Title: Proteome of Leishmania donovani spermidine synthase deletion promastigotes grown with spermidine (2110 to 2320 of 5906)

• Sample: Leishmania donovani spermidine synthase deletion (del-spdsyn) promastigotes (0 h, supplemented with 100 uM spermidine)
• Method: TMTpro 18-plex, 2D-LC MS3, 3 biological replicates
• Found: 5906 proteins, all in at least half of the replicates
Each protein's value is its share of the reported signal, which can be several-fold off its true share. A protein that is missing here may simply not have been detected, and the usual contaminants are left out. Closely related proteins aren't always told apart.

Hypothetical_protein_conserved (LDBPK_020620) [E9B7K9]: 67 ppm; MsrB domain-containing protein (LDBPK_282860) [E9BK06]: 67 ppm; Uncharacterized protein (LDBPK_291960) [E9BKZ3]: 67 ppm; Uncharacterized protein (LDBPK_261170) [E9BIC9]: 67 ppm; ATP-dependent RNA helicase eIF4A (LDBPK_364620) [E9BUH0]: 67 ppm; Uncharacterized protein (LDBPK_352670) [E9BSD7]: 67 ppm; Vacuolar protein sorting-associated protein 29 (LDBPK_321110) [E9BNL4]: 67 ppm; NYD-SP28 domain-containing protein (LDBPK_280050) [E9BK45]: 67 ppm; DUF4200 domain-containing protein (LDBPK_130240) [E9BB99]: 67 ppm; Carbohydrate-binding/sugar hydrolysis domain-containing protein (LDBPK_270680) [E9BJ01]: 67 ppm; Bifunctional NAD(P)H-hydrate repair enzyme (LDBPK_141270) [E9BC09]: 67 ppm; Uncharacterized protein (LDBPK_324010) [E9BPF1]: 67 ppm; ATP-binding cassette protein subfamily B, member 3, putative (LDBPK_323280) [E9BP78]: 67 ppm; 5'-3' exonuclease XRNC, putative (LDBPK_230600) [E9BG80]: 66 ppm; LRRcap domain-containing protein (LDBPK_292320) [E9BL29]: 66 ppm.
RWD domain-containing protein (LDBPK_200610) [E9BEK8]: 66 ppm; Folate/biopterin transporter, putative (LDBPK_100410) [E9BA89]: 66 ppm; Translation initiation factor eIF3 subunit family protein (LDBPK_252210) [E9BHX5]: 66 ppm; ADP/ATP translocase (LDBPK_141050) [E9BBY7]: 66 ppm; Uncharacterized protein (LDBPK_061160) [E9B8X6]: 66 ppm; Tir chaperone protein (CesT) family protein (LDBPK_310770) [E9BMK0]: 66 ppm; RNA-editing complex protein, putative (LDBPK_071240) [E9B9A7]: 66 ppm; Uncharacterized protein (LDBPK_211610) [E9BFE7]: 66 ppm; Clathrin coat assembly protein, putative (LDBPK_240020) [E9BGL4]: 66 ppm; Galactose oxidase, central domain family protein (LDBPK_230670) [E9BG87]: 66 ppm; Uncharacterized protein (LDBPK_361890) [E9BTP8]: 66 ppm; Lipin, putative (LDBPK_060860) [E9B8U6]: 66 ppm; Metaxin glutathione S-transferase domain-containing protein (LDBPK_211840) [E9BFH0]: 66 ppm; WD_domain_G-beta_repeat_putative/Pfam:PF00400 (LDBPK_241550) [E9BH18]: 65 ppm; Cyclic nucleotide-binding domain-containing protein (LDBPK_271380) [E9BJ70]: 65 ppm.
Uncharacterized protein (LDBPK_180800) [E9BDR0]: 65 ppm; Uncharacterized protein (LDBPK_220810) [E9BFU8]: 65 ppm; Uncharacterized protein (LDBPK_100300) [E9BA78]: 65 ppm; Pre-mRNA-splicing factor Syf1-like N-terminal HAT-repeats domain-containing protein (LDBPK_364490) [E9BUF7]: 65 ppm; Uncharacterized protein (LDBPK_060510) [E9B8R1]: 65 ppm; Uncharacterized protein (LDBPK_364320) [E9BUE0]: 65 ppm; ADP-ribosylation factor, putative (LDBPK_170080) [E9BD35]: 65 ppm; Uncharacterized protein (LDBPK_131300) [E9BBK4]: 65 ppm; Sec16_C domain-containing protein (LDBPK_291320) [E9BKS8]: 65 ppm; Adenosine monophosphate deaminase, putative (LDBPK_040270) [E9B7Z3]: 65 ppm; Uncharacterized protein (LDBPK_351770) [E9BS52]: 65 ppm; RRM domain-containing protein (LDBPK_241860) [E9BH48]: 65 ppm; Thymidine kinase (LDBPK_211450) [E9BFD1]: 65 ppm; Huntingtin interacting protein (HIP), putative (LDBPK_040510) [E9B816]: 64 ppm; Uncharacterized protein (LDBPK_290350) [E9BKI1]: 64 ppm.
DNA topoisomerase (LDBPK_210180) [E9BF03]: 64 ppm; Uncharacterized protein (LDBPK_100850) [E9BAD0]: 64 ppm; C2 domain-containing protein (LDBPK_060730) [E9B8T3]: 64 ppm; Uncharacterized protein (LDBPK_362770) [E9BTY6]: 64 ppm; Uncharacterized protein (LDBPK_181630) [E9BDZ4]: 64 ppm; ornithine decarboxylase (LDBPK_120105) [E9BB03]: 64 ppm; Leucine zipper transcription factor-like protein 1 (LDBPK_060250) [E9B8N6]: 64 ppm; SET domain protein, putative (LDBPK_360230) [E9BT82]: 64 ppm; Tetratricopeptide repeat family protein (LDBPK_060460) [E9B8Q6]: 64 ppm; Inositol/phosphatidylinositol phosphatase, putative (LDBPK_151210) [E9BCF9]: 64 ppm; Uncharacterized protein (LDBPK_242030) [E9BH65]: 64 ppm; Uncharacterized protein (LDBPK_312830) [E9BN53]: 64 ppm; Nuclear transport factor 2 protein(NFT2), putative (LDBPK_061210) [E9B8Y1]: 64 ppm; Stage V sporulation family protein (LDBPK_366250) [E9BUY2]: 63 ppm; Zinc finger-domain protein, putative (LDBPK_303630) [E9BMA6]: 63 ppm.
Exportin-T (LDBPK_020090) [E9B7F6]: 63 ppm; Kinesin, putative (LDBPK_292500) [E9BL47]: 63 ppm; Uncharacterized protein (LDBPK_354580) [E9BSX7]: 63 ppm; Uncharacterized protein (LDBPK_230420) [E9BG62]: 63 ppm; Uncharacterized protein (LDBPK_100140) [E9BA62]: 63 ppm; Uncharacterized protein (LDBPK_050340) [E9B8C4]: 63 ppm; Uncharacterized protein (LDBPK_231410) [E9BGF5]: 63 ppm; Uncharacterized protein (LDBPK_210370) [E9BF22]: 63 ppm; Translation initiation factor IF-2, putative (LDBPK_221060) [E9BFX2]: 63 ppm; Guanine deaminase (LDBPK_290920) [E9BKN9]: 63 ppm; Sec14, cytosolic factor (LDBPK_360640) [E9BTC3]: 63 ppm; Uncharacterized protein (LDBPK_363880) [E9BU96]: 63 ppm; p21-C-terminal region-binding protein, putative (LDBPK_282030) [E9BJS4]: 63 ppm; Uncharacterized protein (LDBPK_354230) [E9BSU3]: 63 ppm; Glutamate 5-kinase, putative (LDBPK_262740) [E9BIT5]: 63 ppm.
Uncharacterized protein (LDBPK_080930) [E9B9J5]: 63 ppm; Uncharacterized protein (LDBPK_292100) [E9BL07]: 63 ppm; S-adenosylmethionine synthetase (LDBPK_303570) [E9BMA0]: 63 ppm; tRNA (guanine-N(7)-)-methyltransferase (LDBPK_355200) [E9BT39]: 63 ppm; Uncharacterized protein (LDBPK_241370) [E9BH00]: 63 ppm; Choline/Carnitine o-acyltransferase-like protein (LDBPK_191570) [E9BEE7]: 63 ppm; NAD+ synthase, putative (LDBPK_321750) [E9BNS8]: 63 ppm; Cyclin 1, putative (LDBPK_090650) [E9B9V2]: 63 ppm; tRNA_lig_CPD domain-containing protein (LDBPK_312190) [E9BMZ0]: 63 ppm; UDP-galactopyranose mutase (LDBPK_180200) [E9BDK1]: 62 ppm; Fatty acid desaturase, putative (LDBPK_333420) [E9BPS9]: 62 ppm; Peptidyl-prolyl cis-trans isomerase (LDBPK_221300) [E9BFZ5]: 62 ppm; Uncharacterized protein (LDBPK_271880) [E9BJB8]: 62 ppm; Guanine nucleotide-binding protein subunit beta-like protein (LDBPK_242350) [E9BH96]: 62 ppm; Fumarylacetoacetate (FAA) hydrolase family protein (LDBPK_300730) [E9BLG6]: 62 ppm.
Signal peptidase I (LDBPK_080460) [E9B9F1]: 62 ppm; Vacuolar protein sorting-associated protein 45-like protein (LDBPK_362360) [E9BTU5]: 62 ppm; Transmembrane 9 superfamily member (LDBPK_131280) [E9BBK2]: 62 ppm; Transmembrane protein (LDBPK_261470) [E9BIF9]: 62 ppm; NADH dehydrogenase [ubiquinone] flavoprotein 1, mitochondrial (LDBPK_050980) [E9B8I8]: 62 ppm; DNA polymerase delta subunit 2, putative (LDBPK_251450) [E9BHP9]: 62 ppm; Uncharacterized protein (LDBPK_280430) [E9BK81]: 62 ppm; Uncharacterized protein (LDBPK_070620) [E9B955]: 62 ppm; RING-type E3 ubiquitin transferase (LDBPK_181160) [E9BDU6]: 62 ppm; Uncharacterized protein (LDBPK_283120) [E9BK28]: 62 ppm; CFAP91 domain-containing protein (LDBPK_332350) [E9BPH4]: 62 ppm; Uncharacterized protein (LDBPK_366310) [E9BUY8]: 62 ppm; Armadillo/beta-catenin-like repeat family protein (LDBPK_320140) [E9BNB9]: 62 ppm; Hydrolase-like protein (LDBPK_171150) [E9BDD6]: 62 ppm; Ubiquitin activating E1 enzyme, putative (LDBPK_070010) [E9B8Z7]: 62 ppm.
Uncharacterized protein (LDBPK_340270) [E9BQI1]: 62 ppm; Kinetoplast-associated protein-like protein (LDBPK_090850) [E9B9X2]: 62 ppm; PAP-associated domain-containing protein (LDBPK_280840) [E9BKC2]: 62 ppm; BAG domain-containing protein (LDBPK_220020) [E9BFM1]: 62 ppm; Ras-like small GTPases, putative (LDBPK_361900) [E9BTP9]: 61 ppm; Uncharacterized protein (LDBPK_260490) [E9BI62]: 61 ppm; C3H1-type domain-containing protein (LDBPK_050190) [E9B8A9]: 61 ppm; Zinc binding dehydrogenase-like protein (LDBPK_100610) [E9BAA6]: 61 ppm; Mago nashi-like protein,putative (LDBPK_303620) [E9BMA5]: 61 ppm; Phosphatidic acid phosphatase protein-like protein (LDBPK_191380) [E9BEC7]: 61 ppm; 3-oxoacyl-(Acyl-carrier protein) reductase-like protein (LDBPK_272390) [E9BJG9]: 61 ppm; Uncharacterized protein (LDBPK_261340) [E9BIE6]: 61 ppm; Uncharacterized protein (LDBPK_191080) [E9BEA0]: 61 ppm; C3H1-type domain-containing protein (LDBPK_271590) [E9BJ91]: 61 ppm; C2 domain-containing protein (LDBPK_282230) [E9BJU4]: 61 ppm.
Cilia- and flagella-associated protein 206 (LDBPK_170260) [E9BD47]: 61 ppm; Uncharacterized protein (LDBPK_101040) [E9BAE8]: 61 ppm; DEAD box RNA helicase, putative (LDBPK_361920) [E9BTQ1]: 61 ppm; tRNA (guanine(37)-N1)-methyltransferase (LDBPK_160320) [E9BCN6]: 61 ppm; Uncharacterized protein (LDBPK_350860) [E9BRW2]: 61 ppm; Uncharacterized protein (LDBPK_363200) [E9BU29]: 61 ppm; Uncharacterized protein (LDBPK_060110) [E9B8M2]: 61 ppm; Ras family protein-like protein (LDBPK_090900) [E9B9X7]: 61 ppm; PPR repeat family protein (LDBPK_321270) [E9BNN0]: 60 ppm; Ribosomal RNA-processing protein 8 (LDBPK_200490) [E9BEJ6]: 60 ppm; Uncharacterized protein (LDBPK_161590) [E9BD10]: 60 ppm; N-acetylglucosamine-6-phosphate deacetylase-like protein (LDBPK_360040) [E9BT64]: 60 ppm; Protein kinase, putative (LDBPK_331810) [E9BQB2]: 60 ppm; Eukaryotic translation initiation factor 4e, putative (LDBPK_300460) [E9BLE0]: 60 ppm; Uncharacterized protein (LDBPK_090370) [E9B9S3]: 60 ppm.
Ubiquitin carboxyl-terminal hydrolase (LDBPK_250190) [E9BHC3]: 60 ppm; Uncharacterized protein (LDBPK_353270) [E9BSJ8]: 60 ppm; RING-type E3 ubiquitin transferase (LDBPK_130550) [E9BBC9]: 60 ppm; BCS1 N terminal/ATPase family associated with various cellular activities (AAA), putative (LDBPK_341440) [E9BQU5]: 60 ppm; Uncharacterized protein (LDBPK_331460) [E9BQ77]: 60 ppm; Cell division related protein kinase 2 (LDBPK_360600) [E9BTB9]: 60 ppm; NADH-dependent fumarate reductase, putative (LDBPK_351200) [E9BRZ6]: 60 ppm; Sterol C-24 reductase, putative (LDBPK_330730) [E9BQ02]: 59 ppm; Uncharacterized protein (LDBPK_361100) [E9BTH0]: 59 ppm; Uncharacterized protein (LDBPK_270280) [E9BIW2]: 59 ppm; Acyl-CoA binding protein, putative (LDBPK_342430) [E9BR41]: 59 ppm; Uncharacterized protein (LDBPK_050780) [E9B8G8]: 59 ppm; Uncharacterized protein (LDBPK_111350) [E9BAX1]: 59 ppm; Protein kinase, putative (LDBPK_320270) [E9BND2]: 59 ppm; Uncharacterized protein (LDBPK_120660) [E9BB46]: 59 ppm.
Ubiquitin fusion degradation protein, putative (LDBPK_366780) [E9BV34]: 59 ppm; Uncharacterized protein (LDBPK_301340) [E9BLM7]: 59 ppm; Leucine Rich repeat family protein (LDBPK_091610) [E9BA46]: 59 ppm; Uncharacterized protein (LDBPK_211980) [E9BFI4]: 59 ppm; EF-hand domain-containing protein (LDBPK_362530) [E9BTW2]: 59 ppm; Uncharacterized protein (LDBPK_322630) [E9BP14]: 58 ppm; Glucosamine 6-phosphate N-acetyltransferase (LDBPK_130500) [E9BBC4]: 58 ppm; Cleavage and polyadenylation specificity factor 30 kDa subunit, putative (LDBPK_090770) [E9B9W4]: 58 ppm; ATP-dependent RNA helicase, putative (LDBPK_354080) [E9BSS8]: 58 ppm; Mismatch repair protein MSH8, putative (LDBPK_362050) [E9BTR4]: 58 ppm; RRM domain-containing protein (LDBPK_322260) [E9BNX8]: 58 ppm; Probable tRNA N6-adenosine threonylcarbamoyltransferase (LDBPK_310110) [E9BMD3]: 58 ppm; Uncharacterized protein (LDBPK_231180) [E9BGD6]: 58 ppm; Uncharacterized protein (LDBPK_101220) [E9BAG6]: 58 ppm; Uncharacterized protein (LDBPK_101020) [E9BAE6]: 58 ppm.
Guanine nucleotide-binding protein subunit beta-like protein (LDBPK_071250) [E9B9A8]: 58 ppm; Uncharacterized protein (LDBPK_302340) [E9BLX7]: 58 ppm; Uncharacterized protein (LDBPK_251030) [E9BHK7]: 58 ppm; Uncharacterized protein (LDBPK_310990) [E9BMM4]: 58 ppm; Abnormal spindle-like microcephaly-associated protein ASH domain-containing protein (LDBPK_180570) [E9BDN8]: 58 ppm; ANAPC5 domain-containing protein (LDBPK_331820) [E9BQB3]: 58 ppm; zf-Tim10_DDP domain-containing protein (LDBPK_220140) [E9BFN3]: 58 ppm; PARP-type domain-containing protein (LDBPK_361400) [E9BTJ9]: 58 ppm; C2 domain protein, putative (LDBPK_310820) [E9BMK5]: 58 ppm; Acetyltransferase, putative (LDBPK_030120) [E9B7N0]: 58 ppm; Uncharacterized protein (LDBPK_330930) [E9BQ22]: 58 ppm; ASCH domain-containing protein (LDBPK_080070) [E9B9M7]: 58 ppm; Fatty-acid desaturase, putative (LDBPK_242340) [E9BH95]: 58 ppm; Uncharacterized protein (LDBPK_340640) [E9BQL8]: 58 ppm; Gamma-glutamylcyclotransferase (LDBPK_221010) [E9BFW7]: 58 ppm.
Uncharacterized protein (LDBPK_210250) [E9BF10]: 58 ppm; EF-hand domain-containing protein (LDBPK_353260) [E9BSJ7]: 58 ppm; 40S ribosomal protein S14 (LDBPK_303650) [E9BMA8]: 57 ppm; TPM_phosphatase domain-containing protein (LDBPK_251940) [E9BHU8]: 57 ppm; Cap-specific mRNA (nucleoside-2'-O-)-methyltransferase (LDBPK_240110) [E9BGM3]: 57 ppm; EFP_N domain-containing protein (LDBPK_251720) [E9BHS6]: 57 ppm; Iron-sulfur assembly protein 2, putative (LDBPK_351350) [E9BS11]: 57 ppm; Coatomer subunit epsilon (LDBPK_321810) [E9BNT4]: 57 ppm; Uncharacterized protein (LDBPK_343240) [E9BRC2]: 57 ppm; Uncharacterized protein (LDBPK_252020) [E9BHV6]: 57 ppm; Uncharacterized protein (LDBPK_131230) [E9BBJ7]: 57 ppm; Protein kinase, putative (LDBPK_361590) [E9BTL8]: 57 ppm; Thioredoxin domain-containing protein (LDBPK_061240) [E9B8Y3]: 57 ppm; Ubiquitin-protein ligase, putative (LDBPK_366600) [E9BV16]: 57 ppm; Uncharacterized protein (LDBPK_130880) [E9BBG2]: 57 ppm.
Uncharacterized protein (LDBPK_110070) [E9BAJ5]: 57 ppm; Protein kinase, putative (LDBPK_301780) [E9BLS1]: 57 ppm; FAD_binding_3 domain-containing protein (LDBPK_061290) [E9B8Y8]: 57 ppm; MORN repeat-containing protein 5 (LDBPK_221090) [E9BFX5]: 57 ppm; Hypothetical_protein_conserved (LDBPK_332160) [E9BQE6]: 57 ppm; Uncharacterized protein (LDBPK_120070) [E9BAY1]: 57 ppm; Calponin-homology (CH) domain-containing protein (LDBPK_190550) [E9BE50]: 57 ppm; Uncharacterized protein (LDBPK_282040) [E9BJS5]: 56 ppm; RNA-binding protein, putative (LDBPK_250530) [E9BHF7]: 56 ppm; Non-specific serine/threonine protein kinase (LDBPK_290250) [E9BKH1]: 56 ppm; Uncharacterized protein (LDBPK_091010) [E9B9Y7]: 56 ppm; Guanine nucleotide-binding protein subunit beta-like protein (LDBPK_300100) [E9BLA5]: 56 ppm; Npa1 domain-containing protein (LDBPK_240610) [E9BGS3]: 56 ppm; Uncharacterized protein (LDBPK_050740) [E9B8G4]: 56 ppm; Vac14_Fig4_bd domain-containing protein (LDBPK_141550) [E9BC37]: 56 ppm.
Uncharacterized protein (LDBPK_060680) [E9B8S8]: 56 ppm.